## Tbc1d10a – TBC1 domain family member 10A, Mus musculus

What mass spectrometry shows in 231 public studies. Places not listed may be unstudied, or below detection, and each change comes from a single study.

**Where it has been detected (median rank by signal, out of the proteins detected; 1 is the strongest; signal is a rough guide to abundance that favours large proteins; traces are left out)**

primary neurons; no. 710 of 9200 (1 study)
small intestine; no. 600 of 5200 (1 study)
glomeruli; no. 2000 of 9700 (1 study)
podocytes; no. 1600 of 5500 (2 studies, 840 to 2300)
lung tumor; no. 1700 of 5500 (1 study)
glomerulus; no. 2000 of 6300 (3 studies, 1800 to 2900)
kidney tubules; no. 2000 of 6100 (2 studies, 2000 to 2100)
kidney glomerulus; no. 2500 of 8800 (1 study)
MII oocytes; no. 2000 of 5200 (2 studies, 1700 to 2200)
cortical thymic epithelial cells; no. 1500 of 2900 (1 study)
Th17 cells; no. 2200 of 6000 (1 study)
lung; no. 2400 of 6800 (10 studies, middle half 1800 to 2800)
granulosa cells; no. 1700 of 3200 (1 study)
ML-1 cells; no. 2500 of 7000 (1 study)
spermatocytes; no. 2600 of 7000 (1 study)
naive CD4+ T cells; no. 2100 of 4200 (2 studies, 2000 to 2200)
E0771 cells; no. 2500 of 6000 (1 study)
mast cells; no. 2700 of 6600 (1 study)
paw skin; no. 2800 of 6900 (2 studies, 2500 to 3100)
late 1-cell embryo; no. 2400 of 5200 (2 studies)
induced regulatory T cells; no. 2100 of 3800 (1 study)
late 2-cell embryo; no. 2400 of 5200 (2 studies, 2200 to 2600)
CD4+ T cells; no. 2900 of 7100 (5 studies, 2600 to 3600)
ovary; no. 2900 of 6900 (2 studies)
prefrontal cortex; no. 2800 of 6200 (3 studies, 2000 to 3300)
hippocampus; no. 2800 of 6000 (15 studies, middle half 2600 to 3300)
oocytes; no. 2100 of 3700 (3 studies, 1400 to 3000)
CGR8 cells; no. 2800 of 6000 (1 study)
kidney; no. 2800 of 5900 (15 studies, middle half 2300 to 2900)
MEF cells; no. 2600 of 5100 (1 study)
cultured microglia; no. 3000 of 7000 (1 study)
testis; no. 3200 of 7800 (4 studies, 2400 to 3600)
cortex; no. 3000 of 6700 (1 study)
embryonic fibroblasts; no. 3100 of 6800 (13 studies, middle half 2900 to 3400)
Th2 cells; no. 3200 of 7200 (2 studies, 2800 to 3500)
thymus; no. 3300 of 7900 (2 studies, 2700 to 4000)
LM3 cells; no. 2900 of 5800 (1 study)
cerebellum; no. 3200 of 6900 (1 study)
mIMCD-3 cells; no. 2700 of 5100 (2 studies, 2500 to 2900)
T-cell blasts; no. 2500 of 4100 (1 study)
lymph node T cells; no. 3200 of 7000 (1 study)
full-grown oocytes; no. 2300 of 3400 (1 study)
B cells; no. 3300 of 7000 (2 studies, 2500 to 4000)
GT1-7 cells; no. 2500 of 4200 (1 study)
cortical astrocytes; no. 3200 of 6500 (1 study)
round spermatids; no. 3100 of 6100 (2 studies, 3000 to 3100)
NIH-3T3 cells; no. 3200 of 6800 (3 studies, 3100 to 3500)
lung fibroblasts; no. 3300 of 7100 (1 study)
spermatogonia; no. 3100 of 5900 (2 studies, 2500 to 3600)
activated B cells; no. 3500 of 7800 (2 studies, 3400 to 3600)
submandibular gland; no. 2500 of 3900 (1 study)
spinal cord macrophages; no. 3700 of 8400 (1 study)
C2C12 cells; no. 3400 of 7200 (1 study)
thoracic aorta; no. 3700 of 7900 (1 study)
nucleus accumbens; no. 3000 of 5400 (1 study)
brain; no. 3400 of 6700 (19 studies, middle half 2800 to 3900)
B16 cells; no. 3100 of 5600 (1 study)
stomach; no. 3700 of 7700 (3 studies, 2600 to 4900)
bone marrow-derived macrophages; no. 3800 of 8000 (2 studies, 3100 to 4600)
activated CD4+ T cells; no. 2900 of 4600 (2 studies, 2900 to 3000)
dorsal root ganglion; no. 4000 of 8800 (2 studies, 4000 to 4100)
tenocytes; no. 3400 of 6200 (1 study)
γδT17 cells; no. 3400 of 6100 (1 study)
CD8+ T cells; no. 3600 of 6800 (9 studies, middle half 3200 to 4000)
glomerular endothelial cells; no. 2800 of 4000 (1 study)
striatum; no. 3900 of 7800 (3 studies, 3000 to 5300)
MIN6 cells; no. 4000 of 8300 (1 study)
hippocampal neurons; no. 3800 of 7300 (2 studies, 3700 to 3800)
spinal cord stem cell cultures; no. 3200 of 4900 (1 study)
liver sinusoidal endothelial cells; no. 3700 of 6500 (1 study)
aorta; no. 3200 of 4800 (1 study)
brain endothelial cells; no. 3500 of 5500 (1 study)
fibroblasts; no. 4200 of 7900 (1 study)
hepatocytes; no. 4000 of 7100 (2 studies, 4000 to 4100)
cerebral cortex; no. 3900 of 6800 (5 studies, 3500 to 4300)
cortical neurons; no. 3900 of 6500 (4 studies, 2300 to 4500)
small cell lung cancer cells; no. 3600 of 5700 (1 study)
large intestine; no. 4100 of 7300 (1 study)
forebrain; no. 4200 of 7600 (1 study)
microglia; no. 4200 of 7400 (3 studies, 3200 to 5600)
cytotoxic T cells; no. 4000 of 6800 (3 studies, 3800 to 4100)
spleen; no. 4500 of 8200 (6 studies, 3300 to 6200)
embryonic stem cells; no. 4200 of 7000 (8 studies, middle half 4000 to 4400)
thalamus; no. 4700 of 8800 (1 study)
gonadal adipose tissue; no. 4000 of 6400 (1 study)
liver; no. 4200 of 6800 (20 studies, middle half 3800 to 4400)
B16-F10 cells; no. 4300 of 7400 (1 study)
T cells; no. 4200 of 6800 (2 studies, 4000 to 4400)
retina; no. 4400 of 7500 (2 studies, 4200 to 4600)
sciatic nerve; no. 4300 of 7000 (3 studies, 4100 to 4800)
colon epithelial cells; no. 4400 of 7300 (2 studies, 4200 to 4600)
intestine; no. 4700 of 8000 (1 study)
gonadal white adipocytes; no. 4600 of 7600 (1 study)
peritoneal macrophages; no. 4500 of 6800 (1 study)
subcutaneous white adipose tissue; no. 4600 of 7100 (2 studies, 3800 to 5500)
muscle stem cells; no. 4700 of 6900 (1 study)
embryo head; no. 4900 of 7400 (1 study)
hepatoma cells; no. 5300 of 8600 (1 study)
IMG microglial cells; no. 5200 of 8100 (1 study)
bone marrow; no. 5100 of 7600 (2 studies, 4100 to 6100)
somites; no. 5100 of 7500 (1 study)
colon; no. 5600 of 8700 (2 studies, 5000 to 6100)
posterior presomitic mesoderm; no. 5100 of 7400 (1 study)
anterior presomitic mesoderm; no. 5200 of 7500 (1 study)
pancreas; no. 5500 of 7900 (1 study)
BV-2 cells; no. 5700 of 8100 (1 study)

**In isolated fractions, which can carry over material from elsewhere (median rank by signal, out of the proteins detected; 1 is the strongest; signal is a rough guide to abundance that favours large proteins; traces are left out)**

T-cell blasts, T-cell immunological synaptosomes; no. 290 of 3300 (1 study)
T-cell blasts, exosomes; no. 470 of 3100 (1 study)
cytotoxic T cells, extracellular vesicles; no. 410 of 1500 (1 study)
E0771 LM2 cells, plasma membrane; no. 970 of 3300 (1 study)

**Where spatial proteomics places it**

plasma membrane (UniProt gives cell projection and microvillus); liver, E14TG2a cells

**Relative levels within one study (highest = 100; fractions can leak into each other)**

cultured microglia 100, microglia 18, BV-2 cells 14
kidney 100, brain 59, liver 46
small intestine 100, kidney 26, lung 25, brain 19, down to large intestine 9
paw skin 100, dorsal root ganglion 68, sciatic nerve 54, dorsal spinal cord 46

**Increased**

Compound 27 Elovl1 inhibitor (7 days) vs vehicle — membrane fraction of bone marrow cells from INR leukemic mice co-cultured with bone marrow endothelial cells — 1.7-fold (n=3)
Mtch2 siRNA knockdown vs control siRNA — mitochondria isolated from immortalized mouse brown adipocytes differentiated in culture — 1.5-fold (n=4)
serum/LIF steady state vs 2iL ground state — mouse E14Tg2a embryonic stem cells — quantified only in SL steady state (n=3)
epiblast-like stem cells (72 h) vs 2iL ground state — mouse E14Tg2a embryonic stem cells — quantified only in EpiLSC (n=3)
2iL to serum/LIF for 1 day vs 2iL — mouse E14Tg2a embryonic stem cells — quantified only in SL day 1 (n=3)
2iL to serum/LIF for 3 days vs 2iL — mouse E14Tg2a embryonic stem cells — quantified only in SL day 3 (n=3)
2iL to serum/LIF for 7 days vs 2iL — mouse E14Tg2a embryonic stem cells — quantified only in SL day 7 (n=3)
medium from Atg7 knockout adipocytes vs medium from wild type adipocytes, both on high-fat diet — medium conditioned for 24 h by gonadal white adipose tissue adipocytes from high-fat-diet-fed mice — 2.3-fold (n=4)
4 weeks vs 1 week of age — kidney of C57BL/6J mice — 1.5-fold (n=10)
postnatal day 15 vs day 10 — oocytes isolated from mouse ovaries — 2-fold (n=6)
4 weeks vs 1 week of age — spleen of C57BL/6J mice — 2-fold (n=10)

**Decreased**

methyl beta-cyclodextrin (6 h) vs vehicle — membrane fraction of bone marrow cells from INR leukemic mice cultured ex vivo — 1.5-fold (n=3)
methyl beta-cyclodextrin (24 h) vs vehicle — membrane fraction of bone marrow cells from INR leukemic mice cultured ex vivo — 1.7-fold (n=3)
DSS colitis day 80 vs healthy — decellularized extracellular matrix of colon from mice — 1.9-fold (n=5)
wild-type C. rodentium-attached cells (6 dpi) vs uninfected — EpCAM+ colonic epithelial cells sorted from distal colon of C57BL/6 mice — 1.6-fold (n=3)
CRM12 C. rodentium-attached cells (6 dpi) vs uninfected — EpCAM+ colonic epithelial cells sorted from distal colon of C57BL/6 mice — 1.6-fold (n=3)
Clpp knockout plus Lonp1 knockdown vs control — immortalized mouse embryonic fibroblasts — quantified only in control (n=3)
Lonp1 siRNA knockdown vs non-targeting siRNA, both in Clpp knockout cells — immortalized mouse embryonic fibroblasts — quantified only in CLPP KO (n=3)
96 h vs 0 h — mouse embryonic stem cell-derived gastruloids — 1.6-fold (n=3)
120 h vs 0 h — mouse embryonic stem cell-derived gastruloids — 1.8-fold (n=3)
unilateral ureteral obstruction vs sham operation — kidney of adult mice — quantified only in Sham (n=5)

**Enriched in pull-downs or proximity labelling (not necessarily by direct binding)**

astrocyte TurboID pull-down vs tdTomato control pull-down, both PBS-injected — streptavidin pull-downs of biotinylated proteins from cortex of adult mice with astrocyte-specific AAV expression — 6.4-fold (n=3)
astrocyte TurboID pull-down vs tdTomato control pull-down, both LPS-injected — streptavidin pull-downs of biotinylated proteins from cortex of adult mice with astrocyte-specific AAV expression — 8.9-fold (n=3)

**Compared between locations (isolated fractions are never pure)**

MoVes vs large EVs — extracellular vesicles from mouse 4T1 breast cancer cells — 2.3-fold lower (n=3)
kidney vs brain — Mus musculus — 1.7-fold higher (n=2)
kidney vs liver, ZT4 — Mus musculus nuclear extract — 3.2-fold higher (n=3)
kidney vs liver, ZT7 — Mus musculus nuclear extract — 3.2-fold higher (n=3)
kidney vs liver, ZT10 — Mus musculus nuclear extract — 2.9-fold higher (n=3)
lung vs liver, ZT7 — Mus musculus nuclear extract — 2.3-fold higher (n=3)
lung vs liver, ZT10 — Mus musculus nuclear extract — 2.3-fold higher (n=3)
pDC vs cDC2 — Mus musculus — 2-fold lower (n=4)
TIS vs parental cell lysate — Mus musculus T-cell blasts — 57-fold higher (n=3)
exosomes vs parental cell lysate — Mus musculus T-cell blasts — 44-fold higher (n=3)
TIS vs parental cell lysate — Mus musculus T-cell blasts — 95-fold higher (n=3)
exosomes vs parental cell lysate — Mus musculus T-cell blasts — 37-fold higher (n=3)

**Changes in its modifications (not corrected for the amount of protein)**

S18 phosphorylation (P58802): HBSS starvation (1 h) vs fed DMEM, in ULK1-re-expressing cells — ULK1/ULK2 double knockout mouse embryonic fibroblasts — 1.6-fold higher (n=5)
S20 phosphorylation (P58802): TNF vs untreated, both insulin-stimulated — mouse 3T3-L1 adipocytes differentiated in culture — 2.2-fold higher (n=4)
S407 phosphorylation (P58802): TNF vs untreated, both insulin-stimulated — mouse 3T3-L1 adipocytes differentiated in culture — 1.7-fold higher (n=4)
S407 phosphorylation (P58802): JAK2 V617F vs wild-type JAK2, both untreated — mouse Ba/F3 pro-B cells expressing JAK2 — 2.2-fold lower (n=4)
S407 phosphorylation (P58802): EPO vs untreated, wild-type JAK2 — mouse Ba/F3 pro-B cells expressing JAK2 — 1.9-fold lower (n=4)
S407 phosphorylation (P58802): ruxolitinib and EPO vs EPO alone, wild-type JAK2 — mouse Ba/F3 pro-B cells expressing JAK2 — 2.6-fold higher (n=4)
S407 phosphorylation (P58802): long-acting glucagon analogue vs vehicle, chow diet — liver of mice — 3.6-fold lower (n=4)
S407 phosphorylation (P58802): Fgfr2 lacking exon 18 overexpression vs GFP — mouse NMuMG mammary epithelial cells stably expressing the indicated construct — 1.8-fold higher (n=4)
S409 phosphorylation (P58802): ruxolitinib and EPO vs EPO alone, wild-type JAK2 — mouse Ba/F3 pro-B cells expressing JAK2 — 2.2-fold lower (n=4)
S43 phosphorylation (P58802): 32 °C vs 37 °C, both in 350 mOsm/l medium — quiescent primary lung fibroblasts from mice, grown to confluence in culture — 1.3-fold higher (n=2)
S445 phosphorylation (P58802): EPO vs untreated, wild-type JAK2 — mouse Ba/F3 pro-B cells expressing JAK2 — 2.7-fold lower (n=4)
S445 phosphorylation (P58802): ruxolitinib and EPO vs EPO alone, wild-type JAK2 — mouse Ba/F3 pro-B cells expressing JAK2 — 3-fold higher (n=4)
S445 phosphorylation (P58802): 72 h of epiblast-like cell induction vs untreated — mouse embryonic stem cells (E14TG2a) differentiated towards epiblast-like cells — 2.9-fold lower (n=4)
Y328 phosphotyrosine (P58802): Fgfr2 lacking exon 18 vs full-length Fgfr2 — mouse NMuMG mammary epithelial cells stably expressing the indicated construct — 4.6-fold higher (n=3)